Homo sapiens AP1B1, AP-1 complex subunit beta-1 [Q10567] (entries 1 to 265 of 1061)

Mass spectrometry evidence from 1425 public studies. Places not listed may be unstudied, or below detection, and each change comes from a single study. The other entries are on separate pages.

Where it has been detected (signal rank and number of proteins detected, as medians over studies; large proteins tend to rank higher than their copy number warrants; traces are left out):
- pleura [#87 of 5500 (1 study)]
- iPSC-derived astrocytes (Homo sapiens with JC polyomavirus) [#160 of 7600 (1 study)]
- mammary epithelial and breast cancer cell lines [#140 of 4300 (1 study)]
- CaOV3 cells [#180 of 5000 (1 study)]
- OCI-Ly1 cells [#230 of 7900 (1 study)]
- KURAMOCHI cells [#190 of 5100 (1 study)]
- BJ fibroblasts [#130 of 2500 (1 study)]
- urothelial tumoroids [#170 of 3800 (1 study)]
- IGROV1 cells [#200 of 5200 (1 study)]
- TEX cells [#240 of 6800 (1 study)]
- NIH:OVCAR-3 cells [#220 of 4900 (1 study)]
- organotypic epidermis [#250 of 6700 (1 study)]
- kidney tubulointerstitium [#280 of 6800 (1 study)]
- ES-2 cells [#250 of 4800 (1 study)]
- OVSAHO cells [#260 of 5000 (1 study)]
- urothelial tumor cells [#240 of 3700 (1 study)]
- pancreatic neuroendocrine neoplasm [#330 of 7000 (1 study)]
- intestinal epithelial cell monolayers [#300 of 5500 (1 study)]
- circulating osteoprogenitor cells [#220 of 2900 (1 study)]
- MCF7-TR cells [#240 of 3100 (1 study)]
- SW1710 cells [#220 of 2500 (1 study)]
- HEK293T cells (Homo sapiens with Severe acute respiratory syndrome coronavirus 2) [#330 of 5200 (1 study)]
- mesangial cells [#380 of 6800 (1 study)]
- lymphoblastoid cells [#280 of 3600 (2 studies, 260 to 290)]
- monocyte-derived dendritic cells [#220 of 2100 (1 study)]
- naive pluripotent stem cells [#310 of 4300 (1 study)]
- SET-2 cells [#370 of 5900 (1 study)]
- ARPE-19 cells [#420 of 6600 (2 studies, 170 to 660)]
- nasal epithelium ALI culture [#340 of 4300 (1 study)]
- iPSC-derived macrophages [#350 of 4500 (4 studies, 220 to 470)]
- TT cells [#470 of 8100 (1 study)]
- synovial membrane [#440 of 7000 (1 study)]
- KBM-7 cells [#460 of 7500 (1 study)]
- T2 cells [#360 of 4700 (1 study)]
- GP2d cells [#430 of 6200 (1 study)]
- iPSC-derived microglia [#380 of 4800 (4 studies, 100 to 510)]
- oocytes [#240 of 1900 (1 study)]
- PL-21 cells [#420 of 5700 (1 study)]
- JJN-3 cells [#510 of 8400 (1 study)]
- RS4;11 cells [#430 of 5800 (1 study)]
- skin-derived mast cells [#360 of 4100 (1 study)]
- EOL-1 cells [#430 of 5900 (1 study)]
- low-density neutrophils [#320 of 3200 (1 study)]
- frontal cortex [#340 of 3700 (5 studies, 170 to 850)]
- OCI-AML5 cells [#440 of 5900 (1 study)]
- cholangiocytes [#500 of 7500 (1 study)]
- nasal epithelium ALI culture (Homo sapiens with Severe acute respiratory syndrome coronavirus 2) [#380 of 4300 (1 study)]
- UT-7 cells [#440 of 5900 (1 study)]
- temporal lobe [#360 of 3800 (1 study)]
- intrahepatic cholangiocarcinoma cell lines [#310 of 2700 (1 study)]
- KG-1a cells [#470 of 6000 (1 study)]
- SKM-1 cells [#470 of 6000 (1 study)]
- LNCaP AI cells [#500 of 6700 (1 study)]
- MDA-MB-231-LM2 cells [#460 of 5600 (1 study)]
- honeycomb cyst airway [#370 of 3500 (1 study)]
- RC-K8 cells [#550 of 7800 (1 study)]
- OCI-AML2 cells [#480 of 6100 (1 study)]
- macrophages [#380 of 3600 (2 studies, 220 to 530)]
- placenta barrier model [#530 of 7000 (1 study)]
- cancer-associated fibroblasts [#520 of 6700 (2 studies, 480 to 560)]
- SD-1 cells [#480 of 5700 (1 study)]
- trophectoderm-like cells [#600 of 8600 (1 study)]
- GAMG cells [#540 of 7000 (2 studies, 420 to 670)]
- colon goblet cells [#540 of 6800 (1 study)]
- pancreatic stellate cells [#430 of 4200 (1 study)]
- prostate cancer organoids [#560 of 7100 (1 study)]
- dermal microvascular endothelial cells [#550 of 6700 (2 studies, 120 to 980)]
- HBLAK cells [#330 of 2400 (1 study)]
- RT-112 cells [#340 of 2600 (2 studies, 160 to 520)]
- SK-BR-3 cells [#510 of 5600 (3 studies, 100 to 2000)]
- BT-474 cells [#520 of 5800 (4 studies, 150 to 760)]
- SIG-M5 cells [#520 of 5800 (1 study)]
- microglia [#590 of 7200 (1 study)]
- cultured adipocytes [#540 of 6000 (1 study)]
- KG-1 cells [#540 of 6000 (1 study)]
- ML-2 cells [#540 of 5800 (1 study)]
- Tig120 fibroblasts [#420 of 3500 (1 study)]
- brain microvascular endothelial cells [#500 of 4900 (5 studies, 380 to 1500)]
- MCF7 cells [#460 of 4200 (37 studies, middle half 300 to 750)]
- HFF-1 cells (Homo sapiens with Human betaherpesvirus 5) [#510 of 5100 (1 study)]
- COR-L24 cells [#660 of 8500 (1 study)]
- tumor [#570 of 6200 (1 study)]
- Merkel cell carcinoma xenograft tumor (Homo sapiens with Mus musculus) [#740 of 11000 (1 study)]
- VM-Cub-1 cells [#360 of 2400 (1 study)]
- A673 cells [#560 of 5900 (2 studies, 420 to 700)]
- urinary bladder [#500 of 4600 (1 study)]
- Calu-3 cells (Homo sapiens with Severe acute respiratory syndrome coronavirus 2) [#640 of 7400 (4 studies, 140 to 1000)]
- bronchial epithelial cells (Homo sapiens with Severe acute respiratory syndrome coronavirus 2) [#540 of 5400 (1 study)]
- lymphoma cell lines [#710 of 9100 (1 study)]
- NCI-H929 cells [#690 of 8500 (1 study)]
- SiHa cells (Homo sapiens with Human papillomavirus type 16) [#470 of 3900 (1 study)]
- bone marrow reticulocytes [#320 of 1700 (1 study)]
- BT-20 cells [#600 of 6000 (2 studies, 460 to 730)]
- OE19 cells [#440 of 3200 (1 study)]
- HEL92.1.7 cells [#590 of 5800 (1 study)]
- epithelium overlying fibroblastic foci [#390 of 2500 (1 study)]
- pancreatic islets [#530 of 4700 (3 studies, 420 to 700)]
- bronchial epithelial cells (Homo sapiens with Severe acute respiratory syndrome-related coronavirus) [#570 of 5400 (1 study)]
- iPSC-derived neuronal cells [#690 of 7600 (1 study)]
- air-liquid interface bronchial epithelial cultures (Homo sapiens with Rhinovirus C) [#340 of 1900 (1 study)]
- Mono-Mac-6 cells [#620 of 6000 (1 study)]
- blood neutrophils [#470 of 3500 (10 studies, middle half 380 to 700)]
- pancreatic β-like cell spheroids [#390 of 2400 (1 study)]
- occipital cortex [#500 of 3800 (1 study)]
- MM6 cells [#620 of 5900 (1 study)]
- MDA-MB-415 cells [#520 of 4000 (1 study)]
- testis [#510 of 3900 (2 studies, 430 to 590)]
- ME-1 cells [#630 of 5800 (1 study)]
- pancreatic duct-like organoids [#600 of 5200 (2 studies, 480 to 730)]
- MCF7 and T47D cells [#720 of 7400 (1 study)]
- pancreas [#560 of 4500 (5 studies, 400 to 1000)]
- CD8+ CAR-T cells [#670 of 6400 (1 study)]
- parietal cortex [#510 of 3700 (1 study)]
- MV4-11 cells [#690 of 6700 (5 studies, 410 to 1600)]
- transplanted colon organoids [#580 of 4700 (1 study)]
- enteroids [#680 of 6300 (1 study)]
- SEM cells [#770 of 8100 (1 study)]
- blood platelets [#430 of 2600 (4 studies, 85 to 740)]
- low-grade serous ovarian cancer cells [#500 of 3400 (1 study)]
- small airway [#440 of 2600 (1 study)]
- peripheral blood mononuclear cells [#660 of 5900 (5 studies, 220 to 800)]
- adipose tissue mast cells [#470 of 3000 (1 study)]
- Burkitt lymphoma tumor [#600 of 4900 (1 study)]
- skin mast cells [#470 of 2900 (1 study)]
- EGI-1 cells [#660 of 5800 (1 study)]
- pancreatic cancer cell lines [#510 of 3500 (1 study)]
- iPSC-derived endothelial cells [#720 of 6700 (1 study)]
- H441 cells [#760 of 7600 (3 studies, 440 to 850)]
- trophoblast stem cells [#640 of 5200 (2 studies, 460 to 810)]
- SCaBER cells [#650 of 5400 (1 study)]
- CD8+ T cell clones [#480 of 2800 (1 study)]
- adipose-derived stem cells [#500 of 3100 (1 study)]
- bone marrow mesenchymal progenitor cells [#530 of 3500 (1 study)]
- ileum [#540 of 3500 (1 study)]
- LS180 cells [#960 of 11000 (1 study)]
- BT12 cells [#440 of 2400 (1 study)]
- monocyte-derived macrophages [#570 of 3900 (10 studies, middle half 510 to 800)]
- H4 neuroglioma cells [#540 of 3500 (1 study)]
- fibroblasts (Homo sapiens with human cytomegalovirus) [#750 of 6600 (1 study)]
- blood [#540 of 3400 (1 study)]
- mature monocyte-derived dendritic cells [#570 of 3800 (1 study)]
- iPS cells [#570 of 3800 (4 studies, 410 to 920)]
- MOLM-13 cells [#710 of 5800 (3 studies, 440 to 1000)]
- medulloblastoma tumor [#840 of 8300 (1 study)]
- iris [#490 of 2800 (1 study)]
- SW1990 cells [#780 of 7000 (1 study)]
- kidney cortex [#560 of 3600 (2 studies, 380 to 740)]
- platelets [#520 of 3100 (7 studies, 280 to 660)]
- bladder cancer cell lines [#660 of 4900 (1 study)]
- temporal cortex [#660 of 4800 (2 studies, 500 to 820)]
- Ishikawa cells [#700 of 5400 (2 studies, 600 to 800)]
- PLB-985 cells [#730 of 5900 (1 study)]
- SU.86.86 cells [#850 of 7900 (1 study)]
- medulloblastoma [#840 of 7700 (2 studies, 820 to 850)]
- infrarenal aorta [#460 of 2300 (1 study)]
- leukemic stem/progenitor cells [#850 of 7800 (1 study)]
- exocrine pancreas [#740 of 5800 (2 studies, 720 to 750)]
- cervical squamous cell carcinoma cells [#770 of 6300 (1 study)]
- stem cell-derived cerebral organoids [#720 of 5600 (1 study)]
- RERF-LC-KJ cells [#550 of 3300 (1 study)]
- kidney tubular epithelial cells [#930 of 9200 (1 study)]
- MDA-MB-468 cells [#730 of 5600 (5 studies, 270 to 1100)]
- retinal pigment epithelium [#820 of 7100 (1 study)]
- esophageal epithelium [#490 of 2500 (1 study)]
- colon mucosa [#600 of 3700 (4 studies, 340 to 1100)]
- placenta [#390 of 1600 (3 studies, 280 to 710)]
- MAST109 cells [#910 of 8700 (1 study)]
- monocyte-derived mature dendritic cells (Homo sapiens with Human alphaherpesvirus 2) [#610 of 3900 (1 study)]
- tumor-associated macrophages [#670 of 4700 (2 studies, 130 to 1200)]
- LNCaP cells [#700 of 5000 (8 studies, middle half 560 to 910)]
- retina [#640 of 4100 (2 studies, 570 to 710)]
- tubulointerstitium [#360 of 1300 (1 study)]
- HFFF-TERT fibroblasts (Homo sapiens with human cytomegalovirus) [#760 of 5800 (1 study)]
- skin organoid epidermis [#840 of 7100 (1 study)]
- monocyte-derived mature dendritic cells [#630 of 3900 (1 study)]
- 293T cells [#740 of 5400 (2 studies, 590 to 880)]
- T47D cells [#660 of 4300 (8 studies, middle half 450 to 820)]
- naive B cells [#580 of 3300 (2 studies, 510 to 640)]
- MRC-5 cells (Homo sapiens with Simian adenovirus Y25 with Severe acute respiratory syndrome coronavirus 2) [#780 of 5900 (1 study)]
- HUVEC [#790 of 6000 (7 studies, 600 to 1300)]
- PL45 cells [#510 of 2500 (1 study)]
- JeKo-1 cells [#760 of 5500 (1 study)]
- DAOY cells [#790 of 5900 (2 studies)]
- bile duct [#700 of 4600 (1 study)]
- Mast97 cells [#960 of 8700 (1 study)]
- Caco-2 cells (Homo sapiens with Severe acute respiratory syndrome coronavirus 2) [#730 of 5100 (4 studies, 250 to 2500)]
- monocyte-derived mature dendritic cells (Homo sapiens with Human alphaherpesvirus 1) [#640 of 3900 (1 study)]
- jejunal enterocytes [#810 of 6200 (1 study)]
- Huh7 cells (Homo sapiens with SARS coronavirus) [#830 of 6500 (1 study)]
- cerebral thrombus [#240 of 530 (1 study)]
- HCC1937 cells [#660 of 4100 (1 study)]
- 293T cells (Homo sapiens with Severe acute respiratory syndrome coronavirus 2) [#910 of 7600 (1 study)]
- iPSC-derived retinal pigment epithelium [#910 of 7600 (1 study)]
- mobilized peripheral blood CD34+ cells [#960 of 8300 (1 study)]
- LX-2 cells [#900 of 7300 (2 studies, 680 to 1100)]
- jejunal mucosa [#840 of 6400 (1 study)]
- NB4 cells [#740 of 4900 (2 studies, 580 to 890)]
- 1321N1 cells [#1100 of 11000 (1 study)]
- cerebral cortex [#780 of 5500 (5 studies, 700 to 890)]
- intestinal organoid monolayers (Homo sapiens with microbial community) [#840 of 6300 (1 study)]
- cortical organoids [#740 of 4800 (5 studies, 600 to 870)]
- KM12 cells [#790 of 5500 (2 studies, 560 to 1000)]
- Ramos cells [#720 of 4500 (5 studies, 450 to 1000)]
- bronchial epithelial cells [#660 of 3700 (3 studies, 530 to 870)]
- patient-derived tumoroids [#880 of 6600 (1 study)]
- DKFZ-BT66 cells [#820 of 5700 (1 study)]
- LS1034 cells [#960 of 7900 (1 study)]
- HepAD38 cells [#720 of 4400 (1 study)]
- cardiac endothelial cells [#1000 of 8400 (1 study)]
- pheochromocytoma cells [#660 of 3600 (1 study)]
- chronic lymphocytic leukemia cells [#680 of 3800 (3 studies, 310 to 870)]
- HFF-1 cells [#760 of 4700 (4 studies, 740 to 1400)]
- oral squamous cell carcinoma tissue [#460 of 1700 (1 study)]
- bone marrow plasma cells [#780 of 4900 (2 studies, 450 to 1100)]
- BJ-5ta cells [#890 of 6400 (1 study)]
- olfactory neuroepithelial cells [#600 of 2900 (1 study)]
- U251 cells [#820 of 5400 (3 studies, 420 to 1200)]
- iPSC-derived midbrain dopaminergic neurons [#910 of 6800 (2 studies, 500 to 1300)]
- valve interstitial cells [#970 of 7600 (1 study)]
- dermal lymphatic endothelial cells [#760 of 4600 (1 study)]
- LN-18 cells [#530 of 2300 (1 study)]
- glioblastoma cells [#790 of 5000 (6 studies, 550 to 1200)]
- reticulocytes [#380 of 1200 (1 study)]
- PSN1 cells [#1100 of 8900 (1 study)]
- CD4+ CAR-T cells [#800 of 5100 (1 study)]
- blood outgrowth endothelial cells [#1000 of 8300 (1 study)]
- AsPC-1 cells [#710 of 4000 (3 studies, 530 to 910)]
- UM-UC-3 cells [#730 of 4100 (2 studies, 280 to 1200)]
- NCI-H660 cells [#1100 of 9500 (1 study)]
- mural thrombus [#470 of 1700 (1 study)]
- astrocytes [#720 of 4000 (3 studies, 560 to 1300)]
- lung tumor [#780 of 4700 (5 studies, 340 to 1200)]
- HEK293A cells [#750 of 4400 (1 study)]
- liver endothelial cells [#1000 of 8400 (1 study)]
- Calu-3 cells [#990 of 7400 (2 studies, 930 to 1000)]
- hTERT RPE-1 cells [#970 of 7100 (3 studies, 840 to 1400)]
- HFFF-TERT fibroblasts [#950 of 6900 (2 studies, 640 to 1300)]
- liver sinusoidal endothelial cells [#950 of 6800 (1 study)]
- neural stem cells [#1100 of 8400 (2 studies, 850 to 1200)]
- kidney endothelial cells [#1100 of 8500 (1 study)]
- VCaP cells [#910 of 6300 (2 studies, 750 to 1100)]
- MM.1S cells [#870 of 5600 (8 studies, middle half 680 to 1100)]
- Huh7 cells [#970 of 7000 (12 studies, middle half 670 to 1300)]
- lung endothelial cells [#1100 of 8500 (1 study)]
- SiHa cells [#440 of 1400 (1 study)]
- colon [#770 of 4300 (8 studies, middle half 680 to 1000)]
- LM2 cells [#1000 of 7400 (1 study)]
- QBI-293 cells [#980 of 7000 (1 study)]
- HPDE cells [#590 of 2500 (1 study)]
- ovarian tumor [#1000 of 7300 (3 studies, 790 to 1200)]
- kidney tubules [#830 of 5000 (1 study)]
- cerebellum [#720 of 3700 (5 studies, 320 to 1100)]
- jejunal enteroids [#970 of 6700 (1 study)]
- NCI-H1568 cells [#1000 of 7200 (1 study)]
- HFFF-TERT fibroblasts (Homo sapiens with Vaccinia virus) [#990 of 6900 (2 studies, 650 to 1300)]
- breast tumor [#760 of 4100 (7 studies, 550 to 1700)]
- LP-1 cells [#1100 of 8100 (1 study)]
- Caco-2 cells [#830 of 4900 (6 studies, 250 to 2100)]
- TIG-3 cells [#980 of 6700 (1 study)]
- iPSC-derived neural cells [#1100 of 8300 (1 study)]
- MEL202 R625G-DEG cells [#1100 of 7900 (1 study)]
- neuroepithelial stem cells [#680 of 3200 (1 study)]
- WM239A cells [#1000 of 7200 (1 study)]
- mature monocyte-derived dendritic cells (Homo sapiens with human herpesvirus 1) [#740 of 3800 (1 study)]
- HEK293 Flp-In cells [#1100 of 8400 (1 study)]